## Homo sapiens NADH-ubiquinone oxidoreductase 75 kDa subunit, mitochondrial (NDUFS1) (entries 1 to 247 of 1235)

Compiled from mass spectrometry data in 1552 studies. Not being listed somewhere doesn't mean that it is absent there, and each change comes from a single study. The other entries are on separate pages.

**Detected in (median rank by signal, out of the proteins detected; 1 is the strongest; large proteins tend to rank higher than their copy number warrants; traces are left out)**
* left ventricle | #52 of 5000 (5 studies, 44 to 210)
* heart left ventricle | #54 of 3100 (5 studies, 43 to 77)
* right atrium | #77 of 5200 (2 studies, 69 to 85)
* perirhinal cortex | #78 of 4900 (1 study)
* left atrium | #84 of 5300 (1 study)
* kidney tubules | #84 of 5000 (1 study)
* right ventricle myocardium | #70 of 2600 (1 study)
* entorhinal cortex | #100 of 4800 (1 study)
* kidney tubulointerstitium | #130 of 6800 (1 study)
* left atrial appendage | #73 of 2200 (1 study)
* left ventricle myocardium | #81 of 2700 (3 studies, 70 to 92)
* soleus muscle | #110 of 4700 (2 studies, 110 to 120)
* prefrontal cortex | #120 of 5000 (2 studies, 110 to 120)
* CA1 region of hippocampus | #130 of 5300 (1 study)
* Purkinje cells | #110 of 3400 (1 study)
* sensorimotor cortex | #110 of 3200 (1 study)
* interventricular septum | #150 of 5400 (1 study)
* myocardium | #110 of 2800 (1 study)
* hippocampal graft (Homo sapiens with Mus musculus) | #180 of 7600 (1 study)
* pheochromocytoma cells | #120 of 3600 (1 study)
* kidney cortex | #120 of 3100 (3 studies, 86 to 660)
* myospheres | #120 of 2500 (1 study)
* middle temporal gyrus | #130 of 3200 (1 study)
* iPSC-derived cardioids | #160 of 4600 (1 study)
* craniopharyngioma | #150 of 3600 (1 study)
* tubulointerstitium | #89 of 1300 (1 study)
* hippocampus | #160 of 4100 (4 studies, 110 to 210)
* proximal tubular epithelial cells | #200 of 6400 (1 study)
* right atrial appendage | #160 of 3900 (1 study)
* iris | #140 of 2800 (1 study)
* occipital artery | #170 of 4200 (1 study)
* JJN-3 cells | #250 of 8400 (1 study)
* TT cells | #240 of 8100 (1 study)
* heart | #140 of 2400 (6 studies, 96 to 200)
* cerebral cortex | #210 of 5500 (5 studies, 84 to 230)
* astrocytes (Homo sapiens with Human immunodeficiency virus 1 with Severe acute respiratory syndrome coronavirus 2) | #220 of 5600 (1 study)
* BT12 cells | #140 of 2400 (1 study)
* temporal cortex | #210 of 4800 (2 studies)
* retinal pigment epithelium | #260 of 7100 (1 study)
* skeletal muscle fibers | #150 of 2200 (7 studies, 86 to 230)
* parietal cortex | #190 of 3700 (1 study)
* KYSE-270 cells | #290 of 8300 (1 study)
* temporal artery | #210 of 4200 (1 study)
* adipocytes | #200 of 3700 (2 studies, 130 to 270)
* iPSC-derived retinal pigment epithelium | #290 of 7600 (1 study)
* CD4+CCR6+ T cells | #240 of 5000 (1 study)
* TEX cells | #280 of 6800 (1 study)
* N/TERT-1 keratinocytes | #280 of 6900 (1 study)
* astrocytes (Homo sapiens with Severe acute respiratory syndrome coronavirus 2) | #250 of 5600 (1 study)
* motor cortex | #190 of 3000 (1 study)
* cultured breast cell line | #290 of 6900 (1 study)
* substantia nigra | #200 of 3200 (4 studies, 83 to 440)
* type 1 skeletal muscle fibers | #150 of 1900 (1 study)
* muscle-tendon tissue | #190 of 3000 (1 study)
* NCI-H929 cells | #330 of 8500 (1 study)
* kidney | #190 of 2700 (10 studies, middle half 120 to 270)
* intestine | #180 of 2600 (1 study)
* cerebellar cortex | #140 of 1500 (1 study)
* LS180 cells | #380 of 11000 (1 study)
* dentate gyrus | #260 of 4900 (1 study)
* occipital cortex | #240 of 3800 (1 study)
* peripheral blood AML blasts | #290 of 5500 (1 study)
* bladder cancer cell lines | #280 of 4900 (1 study)
* type 2 skeletal muscle fibers | #180 of 1900 (1 study)
* A549-hACE2 cells | #330 of 6700 (1 study)
* differentiated neural progenitor cells | #310 of 5900 (1 study)
* D283 Med cells | #390 of 9600 (1 study)
* SU.86.86 cells | #360 of 7900 (1 study)
* acute myeloid leukemia cells | #270 of 4300 (1 study)
* peripheral blood leukemia cells | #310 of 5600 (3 studies, 290 to 460)
* brain | #270 of 4300 (6 studies, 160 to 430)
* colon goblet cells | #340 of 6800 (1 study)
* cortical organoids | #290 of 4900 (4 studies, 250 to 430)
* pleura | #310 of 5500 (1 study)
* temporal lobe | #260 of 3800 (1 study)
* cerebellum | #260 of 3700 (5 studies, 66 to 350)
* PeTa cells | #260 of 3700 (1 study)
* A549-hACE2 cells (Homo sapiens with Severe acute respiratory syndrome coronavirus 2) | #360 of 6700 (1 study)
* OCI-Ly1 cells | #390 of 7900 (1 study)
* SW1710 cells | #220 of 2500 (1 study)
* HepAD38 cells | #290 of 4400 (1 study)
* NUGC-4 cells | #210 of 2300 (1 study)
* iPSC-derived neural cells | #410 of 8300 (1 study)
* medulloblastoma tumor | #410 of 8300 (1 study)
* HBLAK cells | #220 of 2400 (1 study)
* urothelial tumor cells | #280 of 3700 (1 study)
* Ewing sarcoma xenograft tumors (Homo sapiens with Mus musculus) | #340 of 5600 (1 study)
* medulloblastoma | #400 of 7700 (2 studies, 390 to 410)
* UPMD2 cells | #260 of 3200 (1 study)
* skeletal muscle | #220 of 2100 (17 studies, middle half 130 to 250)
* A549 cells (Homo sapiens with Human adenovirus C serotype 5) | #350 of 5600 (1 study)
* giant cell tumor of bone cells | #400 of 7000 (1 study)
* valve interstitial cells | #410 of 7600 (1 study)
* colon mucosa | #300 of 3700 (4 studies, 200 to 440)
* adrenal gland | #390 of 6300 (3 studies, 320 to 920)
* urothelial tumoroids | #310 of 3800 (1 study)
* fibroblasts (Homo sapiens with Human betaherpesvirus 5) | #420 of 6900 (1 study)
* cardiac organoids | #360 of 5200 (2 studies, 330 to 400)
* frontal cortex | #300 of 3500 (6 studies, 110 to 850)
* COR-L24 cells | #470 of 8500 (1 study)
* iPSC-derived cardiomyocytes | #350 of 4600 (8 studies, middle half 220 to 700)
* SK-MEL-28 cells | #440 of 7000 (2 studies, 430 to 440)
* LM3 cells | #380 of 5300 (1 study)
* bile duct | #360 of 4600 (1 study)
* iPSC-derived neuronal cells | #460 of 7600 (1 study)
* enteroids | #420 of 6300 (1 study)
* jejunal enterocytes | #410 of 6200 (1 study)
* OV231 cells | #450 of 7200 (1 study)
* HCA2 fibroblasts | #240 of 2000 (1 study)
* adrenal medulla | #260 of 2400 (1 study)
* MEL202 R625G-DEG cells | #480 of 7900 (1 study)
* Merkel cell carcinoma xenograft tumor (Homo sapiens with Mus musculus) | #560 of 11000 (1 study)
* MCF7 and T47D cells | #470 of 7400 (1 study)
* 92-1 cells | #300 of 2900 (1 study)
* osteosarcoma cells | #470 of 7100 (1 study)
* brain parenchyma | #130 of 570 (1 study)
* NCM460 cells | #210 of 1300 (1 study)
* urothelial cells | #490 of 7500 (1 study)
* pancreas | #390 of 4500 (5 studies, 370 to 760)
* brainstem | #370 of 4000 (1 study)
* prostate tumor orthograft (Homo sapiens with Mus musculus) | #320 of 3000 (1 study)
* organotypic epidermis | #480 of 6700 (1 study)
* transplanted colon organoids | #400 of 4700 (1 study)
* urothelial cells (Homo sapiens with BK polyomavirus) | #510 of 7500 (1 study)
* retina | #380 of 4100 (2 studies, 210 to 540)
* DKFZ-BT66 cells | #450 of 5700 (1 study)
* peripheral blood leukocytes | #380 of 4100 (1 study)
* osteoblasts | #510 of 7100 (1 study)
* H4 cells | #430 of 5100 (1 study)
* Ewing sarcoma cells | #520 of 7300 (1 study)
* stem cell-derived cardiomyocyte aggregates | #390 of 4000 (1 study)
* CD34+ bone marrow cells | #400 of 4100 (1 study)
* UPMM2 cells | #340 of 3000 (1 study)
* intestinal epithelial cell monolayers | #470 of 5500 (1 study)
* jejunal mucosa | #510 of 6400 (1 study)
* SCC13 cells | #420 of 4400 (1 study)
* small intestine epithelium | #190 of 890 (1 study)
* AML blasts | #490 of 5800 (2 studies, 440 to 530)
* HFFF-TERT fibroblasts (Homo sapiens with Human betaherpesvirus 5) | #540 of 7000 (2 studies, 520 to 560)
* patient-derived tumoroids | #530 of 6600 (1 study)
* MDA-MB-435 cells | #290 of 2000 (1 study)
* bone marrow plasma cells | #460 of 4900 (2 studies, 140 to 780)
* hepatocytes | #390 of 3500 (7 studies, 260 to 660)
* ABC-1 cells | #380 of 3300 (1 study)
* chronic lymphocytic leukemia cells | #400 of 3800 (3 studies, 310 to 840)
* BT-549 cells | #510 of 5900 (4 studies, 320 to 980)
* synovial membrane | #550 of 7000 (1 study)
* colon | #440 of 4300 (9 studies, middle half 370 to 650)
* Huh7 cells (Homo sapiens with MERS coronavirus) | #550 of 6900 (1 study)
* bone marrow stromal stem cells | #400 of 3700 (1 study)
* MCF7-TR cells | #370 of 3100 (1 study)
* RT-112 cells | #340 of 2600 (1 study)
* KBM-7 cells | #590 of 7500 (1 study)
* pancreatic neuroendocrine neoplasm | #560 of 7000 (1 study)
* olfactory bulb | #370 of 3000 (2 studies, 210 to 530)
* MD55A3 cells | #600 of 7700 (1 study)
* prostate cancer cells | #460 of 4500 (4 studies, 240 to 1200)
* VM-Cub-1 cells | #330 of 2400 (1 study)
* monocytes (Homo sapiens with Zika virus) | #360 of 2800 (1 study)
* SK-N-BE(2) cells (Homo sapiens with Human alphaherpesvirus 3) | #510 of 5600 (1 study)
* amygdala | #280 of 1700 (1 study)
* A2780 cells | #540 of 6100 (4 studies, 440 to 870)
* NB1 cells | #630 of 8300 (2 studies, 190 to 1100)
* PSN1 cells | #650 of 8900 (1 study)
* internal thoracic artery endothelial cells | #380 of 3000 (1 study)
* LNCaP cells | #490 of 5000 (8 studies, middle half 330 to 640)
* iPSC-derived cardiac cells | #570 of 6800 (1 study)
* VCaP cells | #550 of 6300 (2 studies, 410 to 690)
* lung microvascular endothelial cells | #470 of 4600 (1 study)
* memory T cells | #520 of 5500 (1 study)
* ileum | #420 of 3500 (1 study)
* mesangial cells | #580 of 6800 (1 study)
* SNU-C5 cells (Homo sapiens with Escherichia coli) | #670 of 9100 (1 study)
* cancer cell lines | #580 of 6900 (2 studies, 430 to 740)
* induced neurons | #540 of 5900 (5 studies, 280 to 670)
* paraganglioma | #410 of 3500 (1 study)
* renal proximal tubular epithelial cells | #610 of 7500 (1 study)
* HFF-1 cells (Homo sapiens with Human betaherpesvirus 5) | #500 of 5100 (1 study)
* epidermal keratinocytes | #410 of 3400 (2 studies, 360 to 460)
* SK-N-BE(2) cells | #580 of 6600 (2 studies, 380 to 770)
* VL-17A cells | #560 of 6100 (1 study)
* mammary xenograft tumor (Homo sapiens with Mus musculus) | #640 of 8100 (1 study)
* tumor | #570 of 6200 (1 study)
* DKFZ-BT40 cells | #540 of 5600 (1 study)
* cardiac microtissue | #420 of 3300 (1 study)
* exocrine pancreas | #550 of 5800 (2 studies, 410 to 690)
* renal proximal tubular epithelial cells (Homo sapiens with BK polyomavirus) | #630 of 7500 (1 study)
* lymphoblastoid cells | #440 of 3600 (2 studies, 420 to 460)
* 451Lu cells | #460 of 4000 (1 study)
* anterior lens capsule | #540 of 5500 (1 study)
* kidney tubular epithelial cells | #700 of 9200 (1 study)
* prostate | #370 of 2500 (3 studies, 350 to 860)
* SaOS-2 cells | #620 of 7000 (1 study)
* CD34+ hematopoietic stem/progenitor cells | #620 of 7000 (1 study)
* ovarian tumor | #640 of 7300 (3 studies, 590 to 940)
* trophectoderm stem cells | #410 of 3000 (1 study)
* SGBS preadipocytes | #380 of 2600 (1 study)
* thoracic aorta | #620 of 6800 (1 study)
* metastatic tumor | #340 of 2100 (1 study)
* 1321N1 cells | #780 of 11000 (1 study)
* GP2d cells | #590 of 6200 (1 study)
* liver | #520 of 4700 (21 studies, middle half 450 to 570)
* testis | #470 of 3900 (2 studies, 250 to 690)
* honeycomb cyst airway | #450 of 3500 (1 study)
* naive T cells | #560 of 5400 (1 study)
* pericytes | #610 of 6500 (1 study)
* HFFF2 cells | #620 of 6700 (1 study)
* cervical squamous cell carcinoma cells | #610 of 6300 (1 study)
* Patu-T cells | #400 of 2800 (1 study)
* MOLT-4 cells | #570 of 5600 (2 studies, 420 to 730)
* gastric cancer cell lines | #660 of 7500 (1 study)
* WM239A cells | #650 of 7200 (1 study)
* SNU-C5 cells | #690 of 8000 (1 study)
* primary hepatocytes | #540 of 4900 (3 studies, 430 to 570)
* pancreatic duct-like organoids | #560 of 5200 (2 studies, 410 to 700)
* naive pluripotent stem cells | #510 of 4300 (1 study)
* prostate cancer organoids | #650 of 7100 (1 study)
* U-87 MG cells | #670 of 7400 (3 studies, 410 to 840)
* brain capillary | #160 of 390 (1 study)
* placental villi (Homo sapiens with Zika virus) | #440 of 3200 (1 study)
* glioblastoma tumor | #440 of 3100 (1 study)
* breast tumor | #510 of 4100 (7 studies, 300 to 810)
* cancer-associated fibroblasts | #650 of 6700 (2 studies, 590 to 720)
* conventional CD4+ T cells | #440 of 3000 (1 study)
* RH36 cells | #520 of 4300 (1 study)
* A549 cells (Homo sapiens with Influenza B virus) | #590 of 5300 (1 study)
* dental pulp stem cells | #530 of 4400 (1 study)
* brown adipocytes | #440 of 3100 (1 study)
* skin tumor | #650 of 6500 (1 study)
* 293T cells (Homo sapiens with Severe acute respiratory syndrome coronavirus 2) | #700 of 7600 (1 study)
* esophagus | #420 of 2800 (6 studies, 190 to 970)
* cultured cancer cells | #740 of 8300 (1 study)
* HepG2 cells | #620 of 5800 (21 studies, middle half 540 to 750)
* NALM-6 cells | #740 of 8100 (1 study)
* breast cell lines | #400 of 2300 (1 study)
* peripheral blood mononuclear cells | #630 of 5900 (5 studies, 82 to 1100)
* A673 cells | #630 of 5900 (2 studies, 570 to 690)
* PEO1 cells | #660 of 6300 (1 study)
* NCI-H1568 cells | #700 of 7200 (1 study)
* mitral valve | #450 of 3000 (1 study)
* pericytes (Homo sapiens with Severe acute respiratory syndrome coronavirus 2) | #670 of 6500 (1 study)
* regulatory T cells | #460 of 3100 (1 study)
* MOLM-13 cells | #640 of 5800 (3 studies, 600 to 980)
* CD3+ T cells | #460 of 3100 (1 study)
* brain microvascular endothelial cells | #580 of 4900 (5 studies, 560 to 1500)
* CD4+ T cells | #600 of 5200 (4 studies, 420 to 780)
* MKN45 cells | #410 of 2400 (1 study)